At1g07830 (Large ribosomal subunit protein uL29m), Arabidopsis thaliana

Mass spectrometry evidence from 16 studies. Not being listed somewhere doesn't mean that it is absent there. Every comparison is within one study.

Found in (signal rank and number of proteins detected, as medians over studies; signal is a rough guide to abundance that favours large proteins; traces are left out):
  embryo	no. 780 of 1900 (1 study)
  whole plant	no. 1700 of 7700 (2 studies, 1500 to 1800)
  mature pollen	no. 1500 of 3700 (1 study)
  cell suspension culture	no. 2500 of 4800 (1 study)
  root	no. 3300 of 7600 (3 studies, 3300 to 4100)
  cultured cells	no. 2900 of 4700 (2 studies, 1400 to 4400)
  seedling	no. 4000 of 6200 (4 studies, 3400 to 4500)

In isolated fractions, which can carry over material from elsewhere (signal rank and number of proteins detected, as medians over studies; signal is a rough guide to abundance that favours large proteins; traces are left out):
  seed, monosomes	no. 1900 of 6300 (1 study)

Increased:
  pNHP1 line vs wild type, in leaves of 28-day-old Arabidopsis thaliana plants: 2.1× (n=3)
  pNHP2 line vs wild type, in leaves of 28-day-old Arabidopsis thaliana plants: 2.3× (n=3)

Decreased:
  Cvi-0 vs Col-0, imbibed seeds, monosomal fraction, in seeds of Arabidopsis thaliana accession Cvi-0 vs seeds of Arabidopsis thaliana accession Col-0: 4.7× (n=3)
  Cvi-0 vs Col-0, imbibed seeds, polysomal fraction, in seeds of Arabidopsis thaliana accession Cvi-0 vs seeds of Arabidopsis thaliana accession Col-0: 5.2× (n=3)

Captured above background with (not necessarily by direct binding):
  mtIF3-HA pull-down vs wild-type control pull-down, in anti-HA pull-downs from mitochondria purified from Arabidopsis thaliana: 10× (n=2)